**TYBA, Thymosin beta in Salmo salar**

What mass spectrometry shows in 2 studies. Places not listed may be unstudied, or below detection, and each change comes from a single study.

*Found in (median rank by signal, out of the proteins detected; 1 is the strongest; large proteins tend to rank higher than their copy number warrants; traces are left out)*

skin mucus: #91 of 860 (1 study)
telencephalon: #5900 of 9700 (1 study)
cerebellum: #6500 of 9300 (1 study)